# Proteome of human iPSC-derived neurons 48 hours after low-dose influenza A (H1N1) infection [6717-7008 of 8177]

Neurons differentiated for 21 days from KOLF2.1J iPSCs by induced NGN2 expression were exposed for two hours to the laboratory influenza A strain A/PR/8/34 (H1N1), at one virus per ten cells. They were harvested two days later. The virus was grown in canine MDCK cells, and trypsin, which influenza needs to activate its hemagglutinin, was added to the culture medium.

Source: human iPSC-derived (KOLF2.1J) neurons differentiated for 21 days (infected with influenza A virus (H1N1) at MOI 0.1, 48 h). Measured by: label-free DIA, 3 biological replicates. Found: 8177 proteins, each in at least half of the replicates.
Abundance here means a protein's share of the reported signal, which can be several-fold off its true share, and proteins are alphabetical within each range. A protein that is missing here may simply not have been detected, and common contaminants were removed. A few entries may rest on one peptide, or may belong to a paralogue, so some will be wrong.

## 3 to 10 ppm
ABCA7 (Phospholipid-transporting ATPase ABCA7); ADGRB1 (Adhesion G protein-coupled receptor B1); AMMECR1L (AMMECR1-like protein); ANKRD27 (Ankyrin repeat domain-containing protein 27); ANKRD52 (Serine/threonine-protein phosphatase 6 regulatory ankyrin repeat subunit C); ANXA11 (Annexin A11); ATRNL1 (Attractin-like protein 1); AZI2 (5-azacytidine-induced protein 2); BAP1 (Ubiquitin carboxyl-terminal hydrolase BAP1); BRD2 (Bromodomain-containing protein 2).
C5orf24 (UPF0461 protein C5orf24); CANT1 (Soluble calcium-activated nucleotidase 1); CCDC177 (Coiled-coil domain-containing protein 177); CCDC184 (Coiled-coil domain-containing protein 184); CD2AP (CD2-associated protein); CDKN2D (Cyclin-dependent kinase 4 inhibitor D); CEP85 (Centrosomal protein of 85 kDa); CHST8 (Carbohydrate sulfotransferase 8); CNEP1R1 (Nuclear envelope phosphatase-regulatory subunit 1); CNOT6L (CCR4-NOT transcription complex subunit 6-like).
DAB1 (Disabled homolog 1); DCAF15 (DDB1- and CUL4-associated factor 15); DCHS1 (Protocadherin-16); DDX31 (ATP-dependent DNA helicase DDX31); DDX55 (ATP-dependent RNA helicase DDX55); DENND6A (Protein DENND6A); DNAJC28 (DnaJ homolog subfamily C member 28); DOCK2 (Dedicator of cytokinesis protein 2); DSTYK (Dual serine/threonine and tyrosine protein kinase); DTX4 (E3 ubiquitin-protein ligase DTX4).
DYNC2I2 (Cytoplasmic dynein 2 intermediate chain 2); ECHDC3 (Enoyl-CoA hydratase domain-containing protein 3, mitochondrial); ELOVL1 (Very long chain fatty acid elongase 1); EYA1 (Protein phosphatase EYA1); FAM3A (Protein FAM3A); FBXW5 (F-box/WD repeat-containing protein 5); FNIP1/FNIP2 (Folliculin-interacting protein 1); FTSJ1 (tRNA (cytidine(32)/guanosine(34)-2'-O)-methyltransferase); GFRA2 (GDNF family receptor alpha-2); GID8 (Glucose-induced degradation protein 8 homolog).
GOLGA5 (Golgin subfamily A member 5); GPALPP1 (GPALPP motifs-containing protein 1); GTDC1 (tRNA-queuosine alpha-mannosyltransferase); HEXD (Hexosaminidase D); HIGD1C/HIGD1A (HIG1 domain family member 1C); HTD2 (Hydroxyacyl-thioester dehydratase type 2, mitochondrial); IFT172 (Intraflagellar transport protein 172 homolog); IMMP1L (Mitochondrial inner membrane protease subunit 1); ITGB8 (Integrin beta-8); KCNJ11 (ATP-sensitive inward rectifier potassium channel 11).
KDM2A (Lysine-specific demethylase 2A); KIF22 (Kinesin-like protein KIF22); KLHDC9 (Kelch domain-containing protein 9); LARGE1 (Xylosyl- and glucuronyltransferase LARGE1); LPIN2 (Phosphatidate phosphatase LPIN2); LTV1 (Protein LTV1 homolog); MED15 (Mediator of RNA polymerase II transcription subunit 15); MGAT4B (Alpha-1,3-mannosyl-glycoprotein 4-beta-N-acetylglucosaminyltransferase B); MGAT5B (Alpha-1,6-mannosylglycoprotein 6-beta-N-acetylglucosaminyltransferase B); MORC4 (MORC family CW-type zinc finger protein 4).
MPHOSPH6 (M-phase phosphoprotein 6); MTERF3 (Transcription termination factor 3, mitochondrial); MTMR4 (Phosphatidylinositol-3,5-bisphosphate 3-phosphatase MTMR4); N4BP3 (NEDD4-binding protein 3); ODF2 (Outer dense fiber protein 2); OPRL1 (Nociceptin receptor); P4HA2 (Prolyl 4-hydroxylase subunit alpha-2); PAXIP1 (PAX-interacting protein 1); PBK (Lymphokine-activated killer T-cell-originated protein kinase); PCNX3 (Pecanex-like protein 3).
PDLIM4 (PDZ and LIM domain protein 4); PIGX (GPI alpha-1,4-mannosyltransferase I, stabilizing subunit); PIK3R3 (Phosphatidylinositol 3-kinase regulatory subunit gamma); PLIN3 (Perilipin-3); PM20D2 (Xaa-Arg dipeptidase); PTPN21 (Tyrosine-protein phosphatase non-receptor type 21); QPCT (Glutaminyl-peptide cyclotransferase); QPCTL (Glutaminyl-peptide cyclotransferase-like protein); R3HDM1 (R3H domain-containing protein 1); RAB3IL1 (Guanine nucleotide exchange factor for Rab-3A).
RAD1 (Cell cycle checkpoint protein RAD1); RADX (RPA-related protein RADX); RBFOX1 (RNA binding protein fox-1 homolog 1); RCBTB1 (RCC1 and BTB domain-containing protein 1); RCOR1 (REST corepressor 1); RHOG (Rho-related GTP-binding protein RhoG); RIF1 (Telomere-associated protein RIF1); RILPL1 (RILP-like protein 1); RNF121/RNF175 (E3 ubiquitin ligase RNF121); RNF13 (E3 ubiquitin-protein ligase RNF13).
RNF146 (E3 ubiquitin-protein ligase RNF146); RPS6KA6 (Ribosomal protein S6 kinase alpha-6); RSRC1 (Serine/Arginine-related protein 53); SAP30 (Histone deacetylase complex subunit SAP30); SECISBP2L (Selenocysteine insertion sequence-binding protein 2-like); SETD2 (Histone-lysine N-methyltransferase SETD2); SHISA6 (Protein shisa-6); SLC31A1 (High affinity copper uptake protein 1); SLC35F6 (Solute carrier family 35 member F6); SLC39A14 (Metal cation symporter ZIP14).
SLC4A10 (Sodium-driven chloride bicarbonate exchanger); SPRED2 (Sprouty-related, EVH1 domain-containing protein 2); SS18L1 (Calcium-responsive transactivator); SYT4 (Synaptotagmin-4); TAF7 (Transcription initiation factor TFIID subunit 7); TBC1D2B (TBC1 domain family member 2B); TGOLN2 (Trans-Golgi network integral membrane protein 2); TMEM151A (Transmembrane protein 151A); TMEM59L (Transmembrane protein 59-like); TNKS (Poly [ADP-ribose] polymerase tankyrase-1).
TOMM5 (Mitochondrial import receptor subunit TOM5 homolog); TRIP13 (Pachytene checkpoint protein 2 homolog); TSC22D4 (TSC22 domain family protein 4); TTLL1 (Polyglutamylase complex subunit TTLL1); TXNL4B (Thioredoxin-like protein 4B); UBE2S (Ubiquitin-conjugating enzyme E2 S); UEVLD (Ubiquitin-conjugating enzyme E2 variant 3); UQCC5 (Ubiquinol-cytochrome c reductase complex assembly factor 5); UTP11 (Probable U3 small nucleolar RNA-associated protein 11); UVRAG (UV radiation resistance-associated gene protein).
VEZF1 (Vascular endothelial zinc finger 1); VPS13B (Intermembrane lipid transfer protein VPS13B); WASHC3 (WASH complex subunit 3); YAF2 (YY1-associated factor 2); ZFP91 (E3 ubiquitin-protein ligase ZFP91); ZFX/ZFY (Zinc finger X-chromosomal protein); ZFYVE27 (Protrudin); ZHX1 (Zinc fingers and homeoboxes protein 1); ZNF414 (Zinc finger protein 414); ZNF423 (Zinc finger protein 423).
ZNF845/ZNF729/ZNF91/… (Zinc finger protein 845).

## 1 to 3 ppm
ABHD14A (Protein ABHD14A); ABT1 (Activator of basal transcription 1); ALG13 (UDP-N-acetylglucosamine transferase subunit ALG13); ALKBH7 (Alpha-ketoglutarate-dependent dioxygenase alkB homolog 7, mitochondrial); AMIGO3 (Amphoterin-induced protein 3); APBB3 (Amyloid-beta A4 precursor protein-binding family B member 3); AREL1 (Apoptosis-resistant E3 ubiquitin protein ligase 1); ARHGAP28 (Rho GTPase-activating protein 28); ASNSD1 (Asparagine synthetase domain-containing protein 1); B4GALNT4 (N-acetyl-beta-glucosaminyl-glycoprotein 4-beta-N-acetylgalactosaminyltransferase 1); BAG3 (BAG family molecular chaperone regulator 3); BARGIN/SH3BP1 (Bargin).
BICD2 (Protein bicaudal D homolog 2); BNIP2 (BCL2/adenovirus E1B 19 kDa protein-interacting protein 2); BORCS6 (BLOC-1-related complex subunit 6); BRD7 (Bromodomain-containing protein 7); BRF1 (Transcription factor IIIB 90 kDa subunit); BRPF3 (Bromodomain and PHD finger-containing protein 3); C1orf50 (Uncharacterized protein C1orf50); C3orf33 (Protein C3orf33); C6orf47 (Uncharacterized protein C6orf47); CAAP1 (Caspase activity and apoptosis inhibitor 1); CACNB4 (Voltage-dependent L-type calcium channel subunit beta-4); CCNT1/CCNT2 (Cyclin-T1).
CCNT2 (Cyclin-T2); CDH8 (Cadherin-8); CDK14 (Cyclin-dependent kinase 14); CELF6 (CUGBP Elav-like family member 6); CENPA (Histone H3-like centromeric protein A); CENPC (Centromere protein C); CEP120 (Centrosomal protein of 120 kDa); CHD6 (Chromodomain-helicase-DNA-binding protein 6); CHRNB3 (Neuronal acetylcholine receptor subunit beta-3); CIP2A (Protein CIP2A); CIT (Citron Rho-interacting kinase); COA6 (Cytochrome c oxidase assembly factor 6 homolog).
CRELD2 (Protein disulfide isomerase CRELD2); CUSTOS (Protein CUSTOS); DNAJB14 (DnaJ homolog subfamily B member 14); DNAJC27 (DnaJ homolog subfamily C member 27); DNAL4 (Dynein axonemal light chain 4); DNMT3B (DNA (cytosine-5)-methyltransferase 3B); DNTTIP1 (Deoxynucleotidyltransferase terminal-interacting protein 1); DOCK5 (Dedicator of cytokinesis protein 5); DROSHA (Ribonuclease 3); ELP4 (Elongator complex protein 4); ENC1 (Ectoderm-neural cortex protein 1); EP300 (Histone acetyltransferase p300).
ERAL1 (GTPase Era, mitochondrial); ERCC5 (DNA excision repair protein ERCC-5); ERCC6 (Chimeric ERCC6-PGBD3 protein); ETNK2 (Ethanolamine kinase 2); EZH2 (Histone-lysine N-methyltransferase EZH2); FAM168A (Protein FAM168A); FHDC1 (FH2 domain-containing protein 1); FHIP2B (FHF complex subunit HOOK-interacting protein 2B); FIZ1 (Flt3-interacting zinc finger protein 1); GDF11 (Growth/differentiation factor 11); GEMIN7 (Gem-associated protein 7); GIGYF1 (GRB10-interacting GYF protein 1).
GLRA2 (Glycine receptor subunit alpha-2); GNAT3 (Guanine nucleotide-binding protein G(t) subunit alpha-3); GPATCH1 (G patch domain-containing protein 1); GPR161 (G-protein coupled receptor 161); GTPBP2 (GTP-binding protein 2); HACL1 (2-hydroxyacyl-CoA lyase 1); HAUS2 (HAUS augmin-like complex subunit 2); HELZ2 (3'-5' exoribonuclease HELZ2); HSPB1 (Heat shock protein beta-1); HYAL2 (Hyaluronidase-2); INO80 (Chromatin-remodeling ATPase INO80); ITGB1BP1 (Integrin beta-1-binding protein 1).
JAK1 (Tyrosine-protein kinase JAK1); KCTD9 (BTB/POZ domain-containing protein KCTD9); KLHL7 (Kelch-like protein 7); KMT2A (Histone-lysine N-methyltransferase 2A); LYRM2 (LYR motif-containing protein 2); MACIR (Macrophage immunometabolism regulator); MED4 (Mediator of RNA polymerase II transcription subunit 4); MNAT1 (CDK-activating kinase assembly factor MAT1); MOV10 (Helicase MOV-10); MTRF1 (Peptide chain release factor 1, mitochondrial); MVB12A (Multivesicular body subunit 12A); MYO7B/MYO7A (Unconventional myosin-VIIb).
NDST3 (Bifunctional heparan sulfate N-deacetylase/N-sulfotransferase 3); NQO1 (NAD(P)H dehydrogenase [quinone] 1); NSMCE2 (E3 SUMO-protein ligase NSE2); OBSL1 (Obscurin-like protein 1); OTX1/OTX2 (Homeobox protein OTX1); PCDHB16 (Protocadherin beta-16); PCNT (Pericentrin); PHF10 (PHD finger protein 10); PIGL (N-acetylglucosaminyl-phosphatidylinositol de-N-acetylase); PNMA8A (Paraneoplastic antigen-like protein 8A); POLR2D (DNA-directed RNA polymerase II subunit RPB4); PPEF1 (Serine/threonine-protein phosphatase with EF-hands 1).
PRKRIP1 (PRKR-interacting protein 1); PRPS2 (Ribose-phosphate pyrophosphokinase 2); PTPN3 (Tyrosine-protein phosphatase non-receptor type 3); PWWP3A (PWWP domain-containing DNA repair factor 3A); RBM7 (RNA-binding protein 7); REL (Proto-oncogene c-Rel); RFX5 (DNA-binding protein RFX5); RGMB (Repulsive guidance molecule B); RIT1 (GTP-binding protein Rit1); RMI2 (RecQ-mediated genome instability protein 2); RUNDC1 (RUN domain-containing protein 1); RYBP (RING1 and YY1-binding protein).
SCGN (Secretagogin); SF3B5 (Splicing factor 3B subunit 5); SFT2D3 (Vesicle transport protein SFT2C); SKP2 (S-phase kinase-associated protein 2); SLC19A1 (Reduced folate transporter); SLC29A4 (Equilibrative nucleoside transporter 4); SLC44A1 (Choline transporter-like protein 1); SLU7 (Pre-mRNA-splicing factor SLU7); SMAP (Small acidic protein); SMPD2 (Sphingomyelin phosphodiesterase 2); SNAPIN (SNARE-associated protein Snapin); SNTA1 (Alpha-1-syntrophin).
SNX13 (Sorting nexin-13); SNX25 (Sorting nexin-25); SPATA2 (Spermatogenesis-associated protein 2); SPINDOC (Spindlin interactor and repressor of chromatin-binding protein); SPIRE2 (Protein spire homolog 2); SRXN1 (Sulfiredoxin-1); ST8SIA2 (Alpha-2,8-sialyltransferase 8B); STOX2 (Storkhead-box protein 2); TASOR2 (Protein TASOR 2); TATDN2 (3'-5' RNA nuclease TATDN2); TIMM10 (Mitochondrial import inner membrane translocase subunit Tim10); TIMM10B (Mitochondrial import inner membrane translocase subunit Tim10 B).
TMBIM6 (Bax inhibitor 1); TMEM101 (Transmembrane protein 101); TMEM145 (Transmembrane protein 145); TMEM44 (Transmembrane protein 44); TMEM62 (Transmembrane protein 62); TNR (Tenascin-R); TRAF3IP1 (TRAF3-interacting protein 1); TRIM25 (E3 ubiquitin/ISG15 ligase TRIM25); TRIM4 (E3 ubiquitin-protein ligase TRIM4); TRIP11 (Thyroid receptor-interacting protein 11); TTC3 (E3 ubiquitin-protein ligase TTC3); TTC39A (Tetratricopeptide repeat protein 39A).
TUT1 (Speckle targeted PIP5K1A-regulated poly(A) polymerase); TXNDC15 (Thioredoxin domain-containing protein 15); UBE3D (E3 ubiquitin-protein ligase E3D); UBN2 (Ubinuclein-2); UNC80 (Protein unc-80 homolog); VCPKMT (Protein N-lysine methyltransferase METTL21D); VLDLR (Very low-density lipoprotein receptor); VPS72 (Vacuolar protein sorting-associated protein 72 homolog); WDR17 (WD repeat-containing protein 17); WLS (Protein wntless homolog); XKR8 (XK-related protein 8); ZBED1 (E3 SUMO-protein ligase ZBED1).
ZDHHC14 (Palmitoyltransferase ZDHHC14); ZDHHC18 (Palmitoyltransferase ZDHHC18); ZFC3H1 (Zinc finger C3H1 domain-containing protein); ZNF362 (Zinc finger protein 362); ZNF536 (Zinc finger protein 536).